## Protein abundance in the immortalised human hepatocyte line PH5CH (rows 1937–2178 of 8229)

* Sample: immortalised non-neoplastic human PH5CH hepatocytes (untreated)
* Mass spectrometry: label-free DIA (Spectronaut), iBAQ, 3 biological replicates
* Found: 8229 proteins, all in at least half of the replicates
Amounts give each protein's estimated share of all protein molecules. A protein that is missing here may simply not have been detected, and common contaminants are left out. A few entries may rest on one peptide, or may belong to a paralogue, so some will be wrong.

| rank | gene | protein id | protein | share (ppm) | found in |
| --- | --- | --- | --- | --- | --- |
| 1937 | TIGAR | Q9NQ88 | Fructose-2,6-bisphosphatase TIGAR | 37 | 3/3 |
| 1938 | EPB41L2 | O43491 | Band 4.1-like protein 2 | 37 | 3/3 |
| 1939 | CYFIP1 | Q7L576 | Cytoplasmic FMR1-interacting protein 1 | 37 | 3/3 |
| 1940 | CHMP3 | Q9Y3E7 | Charged multivesicular body protein 3 | 37 | 3/3 |
| 1941 | DOHH | Q9BU89 | Deoxyhypusine hydroxylase | 37 | 3/3 |
| 1942 | LIG1 | P18858 | DNA ligase 1 | 37 | 3/3 |
| 1943 | SEC62 | Q99442 | Translocation protein SEC62 | 37 | 3/3 |
| 1944 | PES1 | O00541 | Pescadillo homolog | 37 | 3/3 |
| 1945 | EIF2B5 | Q13144 | Translation initiation factor eIF2B subunit epsilon | 37 | 3/3 |
| 1946 | OSTF1 | Q92882 | Osteoclast-stimulating factor 1 | 37 | 3/3 |
| 1947 | RPIA | P49247 | Ribose-5-phosphate isomerase | 37 | 3/3 |
| 1948 | ACTA1 | P68133 | Actin, alpha skeletal muscle | 37 | 3/3 |
| 1949 | ADD1 | P35611 | Alpha-adducin | 37 | 3/3 |
| 1950 | ARFGAP2 | Q8N6H7 | ADP-ribosylation factor GTPase-activating protein 2 | 37 | 3/3 |
| 1951 | PPT1 | P50897 | Palmitoyl-protein thioesterase 1 | 36 | 3/3 |
| 1952 | CGGBP1 | Q9UFW8 | CGG triplet repeat-binding protein 1 | 36 | 3/3 |
| 1953 | TMED1 | Q13445 | Transmembrane emp24 domain-containing protein 1 | 36 | 3/3 |
| 1954 | CTSA | P10619 | Lysosomal protective protein | 36 | 3/3 |
| 1955 | PSAP | P07602 | Prosaposin | 36 | 3/3 |
| 1956 | SMN1 | Q16637 | Survival motor neuron protein | 36 | 3/3 |
| 1957 | RRP12 | Q5JTH9 | RRP12-like protein | 36 | 3/3 |
| 1958 | SWAP70 | Q9UH65 | Switch-associated protein 70 | 36 | 3/3 |
| 1959 | RNMT | O43148 | mRNA cap guanine-N(7) methyltransferase | 36 | 3/3 |
| 1960 | SAR1B | Q9Y6B6 | Small COPII coat GTPase SAR1B | 36 | 3/3 |
| 1961 | COASY | Q13057 | Bifunctional coenzyme A synthase | 36 | 3/3 |
| 1962 | MRPS15 | P82914 | Small ribosomal subunit protein uS15m | 36 | 3/3 |
| 1963 | USP7 | Q93009 | Ubiquitin carboxyl-terminal hydrolase 7 | 36 | 3/3 |
| 1964 | TBCE | Q15813 | Tubulin-specific chaperone E | 36 | 3/3 |
| 1965 | TRIM11 | Q96F44 | E3 ubiquitin-protein ligase TRIM11 | 36 | 3/3 |
| 1966 | MAPRE2 | Q15555 | Microtubule-associated protein RP/EB family member 2 | 36 | 3/3 |
| 1967 | EIF2B1 | Q14232 | Translation initiation factor eIF2B subunit alpha | 36 | 3/3 |
| 1968 | ILKAP | Q9H0C8 | Integrin-linked kinase-associated serine/threonine phosphatase 2C | 36 | 3/3 |
| 1969 | PURB | Q96QR8 | Transcriptional regulator protein Pur-beta | 36 | 3/3 |
| 1970 | ATL3 | Q6DD88 | Atlastin-3 | 36 | 3/3 |
| 1971 | MAPK14 | Q16539 | Mitogen-activated protein kinase 14 | 36 | 3/3 |
| 1972 | PELP1 | Q8IZL8 | Proline-, glutamic acid- and leucine-rich protein 1 | 36 | 3/3 |
| 1973 | NDUFAB1 | O14561 | Acyl carrier protein, mitochondrial | 36 | 3/3 |
| 1974 | PDLIM4 | P50479 | PDZ and LIM domain protein 4 | 36 | 3/3 |
| 1975 | CUL2 | Q13617 | Cullin-2 | 35 | 3/3 |
| 1976 | GATAD2A | Q86YP4 | Transcriptional repressor p66-alpha | 35 | 3/3 |
| 1977 | ERO1A | Q96HE7 | ERO1-like protein alpha | 35 | 3/3 |
| 1978 | UTP14A | Q9BVJ6 | U3 small nucleolar RNA-associated protein 14 homolog A | 35 | 3/3 |
| 1979 | VRK1 | Q99986 | Serine/threonine-protein kinase VRK1 | 35 | 3/3 |
| 1980 | NRBP1 | Q9UHY1 | Nuclear receptor-binding protein | 35 | 3/3 |
| 1981 | FDXR | P22570 | NADPH:adrenodoxin oxidoreductase, mitochondrial | 35 | 3/3 |
| 1982 | ZNF593 | O00488 | Zinc finger protein 593 | 35 | 3/3 |
| 1983 | PLPBP | O94903 | Pyridoxal phosphate homeostasis protein | 35 | 3/3 |
| 1984 | RTL8C | A6ZKI3 | Retrotransposon Gag-like protein 8C | 35 | 3/3 |
| 1985 | XPO5 | Q9HAV4 | Exportin-5 | 35 | 3/3 |
| 1986 | TFB2M | Q9H5Q4 | Dimethyladenosine transferase 2, mitochondrial | 35 | 3/3 |
| 1987 | TCEAL4 | Q96EI5 | Transcription elongation factor A protein-like 4 | 35 | 3/3 |
| 1988 | FAM3C | Q92520 | Protein FAM3C | 35 | 3/3 |
| 1989 | DRG2 | P55039 | Developmentally-regulated GTP-binding protein 2 | 35 | 3/3 |
| 1990 | CFAP20 | Q9Y6A4 | Cilia- and flagella-associated protein 20 | 35 | 3/3 |
| 1991 | APOO | Q9BUR5 | MICOS complex subunit MIC26 | 35 | 3/3 |
| 1992 | IRGQ | Q8WZA9 | Immunity-related GTPase family Q protein | 35 | 3/3 |
| 1993 | LAD1 | O00515 | Ladinin-1 | 35 | 3/3 |
| 1994 | SRA1 | Q9HD15 | Steroid receptor RNA activator 1 | 35 | 3/3 |
| 1995 | TRA2A | Q13595 | Transformer-2 protein homolog alpha | 35 | 3/3 |
| 1996 | SKIC8 | Q9GZS3 | Superkiller complex protein 8 | 35 | 3/3 |
| 1997 | SDF4 | Q9BRK5 | 45 kDa calcium-binding protein | 35 | 3/3 |
| 1998 | ATP6V1B1 | P15313 | V-type proton ATPase subunit B, kidney isoform | 35 | 3/3 |
| 1999 | FAHD2A | Q96GK7 | Oxaloacetate tautomerase FAHD2A, mitochondrial | 35 | 3/3 |
| 2000 | STAU2 | Q9NUL3 | Double-stranded RNA-binding protein Staufen homolog 2 | 35 | 3/3 |
| 2001 | GMPPA | Q96IJ6 | Mannose-1-phosphate guanylyltransferase regulatory subunit alpha | 35 | 3/3 |
| 2002 | FN1 | P02751 | Fibronectin | 35 | 3/3 |
| 2003 | PRKRA | O75569 | Interferon-inducible double-stranded RNA-dependent protein kinase activator A | 35 | 3/3 |
| 2004 | UBE2E3 | Q969T4 | Ubiquitin-conjugating enzyme E2 E3 | 35 | 3/3 |
| 2005 | MRPL45 | Q9BRJ2 | Large ribosomal subunit protein mL45 | 35 | 3/3 |
| 2006 | HSPA14 | Q0VDF9 | Heat shock 70 kDa protein 14 | 35 | 3/3 |
| 2007 | VKORC1L1 | Q8N0U8 | Vitamin K epoxide reductase complex subunit 1-like protein 1 | 35 | 3/3 |
| 2008 | PGM3 | O95394 | Phosphoacetylglucosamine mutase | 35 | 3/3 |
| 2009 | PMPCA | Q10713 | Mitochondrial-processing peptidase subunit alpha | 35 | 3/3 |
| 2010 | ISOC2 | Q96AB3 | Isochorismatase domain-containing protein 2 | 35 | 3/3 |
| 2011 | GHITM | Q9H3K2 | Growth hormone-inducible transmembrane protein | 35 | 3/3 |
| 2012 | TSSC4 | Q9Y5U2 | U5 small nuclear ribonucleoprotein TSSC4 | 35 | 3/3 |
| 2013 | HEBP2 | Q9Y5Z4 | Heme-binding protein 2 | 35 | 3/3 |
| 2014 | MEAF6 | Q9HAF1 | Chromatin modification-related protein MEAF6 | 34 | 3/3 |
| 2015 | MFAP1 | P55081 | Microfibrillar-associated protein 1 | 34 | 3/3 |
| 2016 | RANBP3 | Q9H6Z4 | Ran-binding protein 3 | 34 | 3/3 |
| 2017 | ECH1 | Q13011 | Delta(3,5)-Delta(2,4)-dienoyl-CoA isomerase, mitochondrial | 34 | 3/3 |
| 2018 | PC | P11498 | Pyruvate carboxylase, mitochondrial | 34 | 3/3 |
| 2019 | USP9X | Q93008 | Ubiquitin carboxyl-terminal hydrolase 9X | 34 | 3/3 |
| 2020 | BCAR1 | P56945 | Breast cancer anti-estrogen resistance protein 1 | 34 | 3/3 |
| 2021 | MRPS11 | P82912 | Small ribosomal subunit protein uS11m | 34 | 3/3 |
| 2022 | CCDC12 | Q8WUD4 | Coiled-coil domain-containing protein 12 | 34 | 3/3 |
| 2023 | BAZ1B | Q9UIG0 | Tyrosine-protein kinase BAZ1B | 34 | 3/3 |
| 2024 | RPS19BP1 | Q86WX3 | Active regulator of SIRT1 | 34 | 3/3 |
| 2025 | HARS2 | P49590 | Histidine--tRNA ligase, mitochondrial | 34 | 3/3 |
| 2026 | NUCB2 | P80303 | Nucleobindin-2 | 34 | 3/3 |
| 2027 | KIAA1143 | Q96AT1 | Uncharacterized protein KIAA1143 | 34 | 3/3 |
| 2028 | SLC35B2 | Q8TB61 | Adenosine 3'-phospho 5'-phosphosulfate transporter 1 | 34 | 3/3 |
| 2029 | OXA1L | Q15070 | Mitochondrial inner membrane protein OXA1L | 34 | 3/3 |
| 2030 | NUDT16 | Q96DE0 | U8 snoRNA-decapping enzyme | 34 | 3/3 |
| 2031 | THOC3 | Q96J01 | THO complex subunit 3 | 34 | 3/3 |
| 2032 | SNX6 | Q9UNH7 | Sorting nexin-6 | 34 | 3/3 |
| 2033 | PAK4 | O96013 | Serine/threonine-protein kinase PAK 4 | 34 | 3/3 |
| 2034 | POLR2C | P19387 | DNA-directed RNA polymerase II subunit RPB3 | 34 | 3/3 |
| 2035 | LYAR | Q9NX58 | Cell growth-regulating nucleolar protein | 34 | 3/3 |
| 2036 | THOP1 | P52888 | Thimet oligopeptidase | 34 | 3/3 |
| 2037 | SAMM50 | Q9Y512 | Sorting and assembly machinery component 50 homolog | 34 | 3/3 |
| 2038 | SNAPIN | O95295 | SNARE-associated protein Snapin | 34 | 3/3 |
| 2039 | MBD3 | O95983 | Methyl-CpG-binding domain protein 3 | 34 | 3/3 |
| 2040 | NR2C2AP | Q86WQ0 | Nuclear receptor 2C2-associated protein | 34 | 3/3 |
| 2041 | OXCT1 | P55809 | Succinyl-CoA:3-ketoacid coenzyme A transferase 1, mitochondrial | 34 | 3/3 |
| 2042 | DAB2 | P98082 | Disabled homolog 2 | 34 | 3/3 |
| 2043 | NUP214 | P35658 | Nuclear pore complex protein Nup214 | 34 | 3/3 |
| 2044 | YRDC | Q86U90 | Threonylcarbamoyl-AMP synthase | 34 | 3/3 |
| 2045 | ABCB1 | P08183 | ATP-dependent translocase ABCB1 | 34 | 3/3 |
| 2046 | PLD3 | Q8IV08 | 5'-3' exonuclease PLD3 | 34 | 3/3 |
| 2047 | CDK11B | P21127 | Cyclin-dependent kinase 11B | 34 | 3/3 |
| 2048 | PGM1 | P36871 | Phosphoglucomutase-1 | 34 | 3/3 |
| 2049 | NRDC | O43847 | Nardilysin | 34 | 3/3 |
| 2050 | NUP54 | Q7Z3B4 | Nucleoporin p54 | 34 | 3/3 |
| 2051 | CRIPT | Q9P021 | Cysteine-rich PDZ-binding protein | 34 | 3/3 |
| 2052 | DCTN4 | Q9UJW0 | Dynactin subunit 4 | 34 | 3/3 |
| 2053 | COX7A2L | O14548 | Cytochrome c oxidase subunit 7A2-like, mitochondrial | 34 | 3/3 |
| 2054 | NELFA | Q9H3P2 | Negative elongation factor A | 34 | 3/3 |
| 2055 | UQCRH | P07919 | Cytochrome b-c1 complex subunit 6, mitochondrial | 34 | 3/3 |
| 2056 | TACC3 | Q9Y6A5 | Transforming acidic coiled-coil-containing protein 3 | 34 | 3/3 |
| 2057 | TOMM20 | Q15388 | Mitochondrial import receptor subunit TOM20 homolog | 33 | 3/3 |
| 2058 | IMPDH1 | P20839 | Inosine-5'-monophosphate dehydrogenase 1 | 33 | 3/3 |
| 2059 | BAIAP2 | Q9UQB8 | BAR/IMD domain-containing adapter protein 2 | 33 | 3/3 |
| 2060 | PCCA | P05165 | Propionyl-CoA carboxylase alpha chain, mitochondrial | 33 | 3/3 |
| 2061 | PEF1 | Q9UBV8 | Peflin | 33 | 3/3 |
| 2062 | CMC1 | Q7Z7K0 | COX assembly mitochondrial protein homolog | 33 | 3/3 |
| 2063 | MRPL9 | Q9BYD2 | Large ribosomal subunit protein bL9m | 33 | 3/3 |
| 2064 | MPRIP | Q6WCQ1 | Myosin phosphatase Rho-interacting protein | 33 | 3/3 |
| 2065 | PSMG2 | Q969U7 | Proteasome assembly chaperone 2 | 33 | 3/3 |
| 2066 | CCNB1 | P14635 | G2/mitotic-specific cyclin-B1 | 33 | 3/3 |
| 2067 | MBD1 | Q9UIS9 | Methyl-CpG-binding domain protein 1 | 33 | 3/3 |
| 2068 | MRPL40 | Q9NQ50 | Large ribosomal subunit protein mL40 | 33 | 3/3 |
| 2069 | EMC4 | Q5J8M3 | ER membrane protein complex subunit 4 | 33 | 3/3 |
| 2070 | PPA2 | Q9H2U2 | Inorganic pyrophosphatase 2, mitochondrial | 33 | 3/3 |
| 2071 | NLN | Q9BYT8 | Neurolysin, mitochondrial | 33 | 3/3 |
| 2072 | NUP133 | Q8WUM0 | Nuclear pore complex protein Nup133 | 33 | 3/3 |
| 2073 | DCTD | P32321 | Deoxycytidylate deaminase | 33 | 3/3 |
| 2074 | PRPSAP1 | Q14558 | Phosphoribosyl pyrophosphate synthase-associated protein 1 | 33 | 3/3 |
| 2075 | GGH | Q92820 | Gamma-glutamyl hydrolase | 33 | 3/3 |
| 2076 | CDCA3 | Q99618 | Cell division cycle-associated protein 3 | 33 | 3/3 |
| 2077 | PALS2 | Q9NZW5 | Protein PALS2 | 33 | 3/3 |
| 2078 | TPP2 | P29144 | Tripeptidyl-peptidase 2 | 33 | 3/3 |
| 2079 | MED15 | Q96RN5 | Mediator of RNA polymerase II transcription subunit 15 | 33 | 3/3 |
| 2080 | PARVA | Q9NVD7 | Alpha-parvin | 33 | 3/3 |
| 2081 | TBC1D15 | Q8TC07 | TBC1 domain family member 15 | 33 | 3/3 |
| 2082 | EXOSC1 | Q9Y3B2 | Exosome complex component CSL4 | 33 | 3/3 |
| 2083 | WIPF2 | Q8TF74 | WAS/WASL-interacting protein family member 2 | 33 | 3/3 |
| 2084 | PDE12 | Q6L8Q7 | 2',5'-phosphodiesterase 12 | 33 | 3/3 |
| 2085 | SVBP | Q8N300 | Small vasohibin-binding protein | 33 | 3/3 |
| 2086 | OXSR1 | O95747 | Serine/threonine-protein kinase OSR1 | 33 | 3/3 |
| 2087 | MARCKSL1 | P49006 | MARCKS-related protein | 33 | 3/3 |
| 2088 | LIMA1 | Q9UHB6 | LIM domain and actin-binding protein 1 | 33 | 3/3 |
| 2089 | ITGA3 | P26006 | Integrin alpha-3 | 33 | 3/3 |
| 2090 | PRKAR2A | P13861 | cAMP-dependent protein kinase type II-alpha regulatory subunit | 33 | 3/3 |
| 2091 | MAIP1 | Q8WWC4 | m-AAA protease-interacting protein 1, mitochondrial | 33 | 3/3 |
| 2092 | OGA | O60502 | Protein O-GlcNAcase | 33 | 3/3 |
| 2093 | IVD | P26440 | Isovaleryl-CoA dehydrogenase, mitochondrial | 33 | 3/3 |
| 2094 | FAM32A | Q9Y421 | Protein FAM32A | 33 | 3/3 |
| 2095 | EMC6 | Q9BV81 | ER membrane protein complex subunit 6 | 33 | 3/3 |
| 2096 | POFUT1 | Q9H488 | GDP-fucose protein O-fucosyltransferase 1 | 33 | 3/3 |
| 2097 | EXOSC8 | Q96B26 | Exosome complex component RRP43 | 33 | 3/3 |
| 2098 | DNAAF5 | Q86Y56 | Dynein axonemal assembly factor 5 | 33 | 3/3 |
| 2099 | PUS7 | Q96PZ0 | Pseudouridylate synthase 7 homolog | 33 | 3/3 |
| 2100 | MORF4L2 | Q15014 | Mortality factor 4-like protein 2 | 32 | 3/3 |
| 2101 | RAB3B | P20337 | Ras-related protein Rab-3B | 32 | 3/3 |
| 2102 | MRPL14 | Q6P1L8 | Large ribosomal subunit protein uL14m | 32 | 3/3 |
| 2103 | MIEN1 | Q9BRT3 | Migration and invasion enhancer 1 | 32 | 3/3 |
| 2104 | MAP2K3 | P46734 | Dual specificity mitogen-activated protein kinase kinase 3 | 32 | 3/3 |
| 2105 | POLR2G | P62487 | DNA-directed RNA polymerase II subunit RPB7 | 32 | 3/3 |
| 2106 | EGFR | P00533 | Epidermal growth factor receptor | 32 | 3/3 |
| 2107 | PITRM1 | Q5JRX3 | Presequence protease, mitochondrial | 32 | 3/3 |
| 2108 | TM9SF3 | Q9HD45 | Transmembrane 9 superfamily member 3 | 32 | 3/3 |
| 2109 | RAP1GDS1 | P52306 | Rap1 GTPase-GDP dissociation stimulator 1 | 32 | 3/3 |
| 2110 | TRMT6 | Q9UJA5 | tRNA (adenine(58)-N(1))-methyltransferase non-catalytic subunit TRM6 | 32 | 3/3 |
| 2111 | IPO4 | Q8TEX9 | Importin-4 | 32 | 3/3 |
| 2112 | TMEM214 | Q6NUQ4 | Transmembrane protein 214 | 32 | 3/3 |
| 2113 | ME2 | P23368 | NAD-dependent malic enzyme, mitochondrial | 32 | 3/3 |
| 2114 | DHX30 | Q7L2E3 | ATP-dependent RNA helicase DHX30 | 32 | 3/3 |
| 2115 | NXT1 | Q9UKK6 | NTF2-related export protein 1 | 32 | 3/3 |
| 2116 | SZRD1 | Q7Z422 | SUZ RNA-binding domain-containing | 32 | 3/3 |
| 2117 | EMC1 | Q8N766 | ER membrane protein complex subunit 1 | 32 | 3/3 |
| 2118 | TMED2 | Q15363 | Transmembrane emp24 domain-containing protein 2 | 32 | 3/3 |
| 2119 | IFT27 | Q9BW83 | Intraflagellar transport protein 27 homolog | 32 | 3/3 |
| 2120 | LRRC40 | Q9H9A6 | Leucine-rich repeat-containing protein 40 | 32 | 3/3 |
| 2121 | JMJD6 | Q6NYC1 | Bifunctional arginine demethylase and lysyl-hydroxylase JMJD6 | 32 | 3/3 |
| 2122 | LYPLA2 | O95372 | Acyl-protein thioesterase 2 | 32 | 3/3 |
| 2123 | RAB3D | O95716 | Ras-related protein Rab-3D | 32 | 3/3 |
| 2124 | RBM4 | Q9BWF3 | RNA-binding protein 4 | 32 | 3/3 |
| 2125 | MRPL37 | Q9BZE1 | Large ribosomal subunit protein mL37 | 32 | 3/3 |
| 2126 | LRRFIP1 | Q32MZ4 | Leucine-rich repeat flightless-interacting protein 1 | 32 | 3/3 |
| 2127 | MRPS35 | P82673 | Small ribosomal subunit protein mS35 | 32 | 3/3 |
| 2128 | SERPINB8 | P50452 | Serpin B8 | 32 | 3/3 |
| 2129 | PLOD1 | Q02809 | Procollagen-lysine,2-oxoglutarate 5-dioxygenase 1 | 32 | 3/3 |
| 2130 | YTHDF2 | Q9Y5A9 | YTH domain-containing family protein 2 | 32 | 3/3 |
| 2131 | MAP1B | P46821 | Microtubule-associated protein 1B | 32 | 3/3 |
| 2132 | TMEM230 | Q96A57 | Transmembrane protein 230 | 32 | 3/3 |
| 2133 | QTRT1 | Q9BXR0 | Queuine tRNA-ribosyltransferase catalytic subunit 1 | 32 | 3/3 |
| 2134 | P4HA2 | O15460 | Prolyl 4-hydroxylase subunit alpha-2 | 32 | 3/3 |
| 2135 | RBMS2 | Q15434 | RNA-binding motif, single-stranded-interacting protein 2 | 32 | 3/3 |
| 2136 | APOL2 | Q9BQE5 | Apolipoprotein L2 | 32 | 3/3 |
| 2137 | SLC25A10 | Q9UBX3 | Mitochondrial dicarboxylate carrier | 32 | 3/3 |
| 2138 | MPHOSPH6 | Q99547 | M-phase phosphoprotein 6 | 32 | 3/3 |
| 2139 | PTK2 | Q05397 | Focal adhesion kinase 1 | 32 | 3/3 |
| 2140 | THYN1 | Q9P016 | Thymocyte nuclear protein 1 | 32 | 3/3 |
| 2141 | SYNGR2 | O43760 | Synaptogyrin-2 | 32 | 3/3 |
| 2142 | ORMDL2 | Q53FV1 | ORM1-like protein 2 | 32 | 3/3 |
| 2143 | UBE2G2 | P60604 | Ubiquitin-conjugating enzyme E2 G2 | 32 | 3/3 |
| 2144 | NUMA1 | Q14980 | Nuclear mitotic apparatus protein 1 | 32 | 3/3 |
| 2145 | NUP88 | Q99567 | Nuclear pore complex protein Nup88 | 31 | 3/3 |
| 2146 | DCPS | Q96C86 | m7GpppX diphosphatase | 31 | 3/3 |
| 2147 | ALDH1B1 | P30837 | Aldehyde dehydrogenase X, mitochondrial | 31 | 3/3 |
| 2148 | EFCAB13 | Q8IY85 | EF-hand calcium-binding domain-containing protein 13 | 31 | 2/3 |
| 2149 | ACACA | Q13085 | Acetyl-CoA carboxylase 1 | 31 | 3/3 |
| 2150 | AP1G1 | O43747 | AP-1 complex subunit gamma-1 | 31 | 3/3 |
| 2151 | KLC4 | Q9NSK0 | Kinesin light chain 4 | 31 | 3/3 |
| 2152 | ALDH16A1 | Q8IZ83 | Aldehyde dehydrogenase family 16 member A1 | 31 | 3/3 |
| 2153 | MRPL28 | Q13084 | Large ribosomal subunit protein bL28m | 31 | 3/3 |
| 2154 | RAB9A | P51151 | Ras-related protein Rab-9A | 31 | 3/3 |
| 2155 | RNF40 | O75150 | E3 ubiquitin-protein ligase BRE1B | 31 | 3/3 |
| 2156 | FKBP11 | Q9NYL4 | Peptidyl-prolyl cis-trans isomerase FKBP11 | 31 | 3/3 |
| 2157 | FLOT1 | O75955 | Flotillin-1 | 31 | 3/3 |
| 2158 | PTPN2 | P17706 | Tyrosine-protein phosphatase non-receptor type 2 | 31 | 3/3 |
| 2159 | GSK3B | P49841 | Glycogen synthase kinase-3 beta | 31 | 3/3 |
| 2160 | AP3M1 | Q9Y2T2 | AP-3 complex subunit mu-1 | 31 | 3/3 |
| 2161 | PARD6B | Q9BYG5 | Partitioning defective 6 homolog beta | 31 | 3/3 |
| 2162 | VPS4A | Q9UN37 | Vacuolar protein sorting-associated protein 4A | 31 | 3/3 |
| 2163 | NIF3L1 | Q9GZT8 | NIF3-like protein 1 | 31 | 3/3 |
| 2164 | CLPX | O76031 | ATP-dependent clpX-like chaperone, mitochondrial | 31 | 3/3 |
| 2165 | MAPK3 | P27361 | Mitogen-activated protein kinase 3 | 31 | 3/3 |
| 2166 | ECI2 | O75521 | Enoyl-CoA delta isomerase 2 | 31 | 3/3 |
| 2167 | SEC13 | P55735 | Protein SEC13 homolog | 31 | 3/3 |
| 2168 | ZMPSTE24 | O75844 | CAAX prenyl protease 1 homolog | 31 | 3/3 |
| 2169 | COA7 | Q96BR5 | Cytochrome c oxidase assembly factor 7 | 31 | 3/3 |
| 2170 | ZNF428 | Q96B54 | Zinc finger protein 428 | 31 | 3/3 |
| 2171 | MRPL22 | Q9NWU5 | Large ribosomal subunit protein uL22m | 31 | 3/3 |
| 2172 | NDUFB1 | O75438 | NADH dehydrogenase [ubiquinone] 1 beta subcomplex subunit 1 | 31 | 3/3 |
| 2173 | PLAA | Q9Y263 | Phospholipase A-2-activating protein | 31 | 3/3 |
| 2174 | KIF4A | O95239 | Chromosome-associated kinesin KIF4A | 31 | 3/3 |
| 2175 | GATAD2B | Q8WXI9 | Transcriptional repressor p66-beta | 31 | 3/3 |
| 2176 | PPP5C | P53041 | Serine/threonine-protein phosphatase 5 | 31 | 3/3 |
| 2177 | UBA5 | Q9GZZ9 | Ubiquitin-like modifier-activating enzyme 5 | 31 | 3/3 |
| 2178 | ABI2 | Q9NYB9 | Abl interactor 2 | 31 | 3/3 |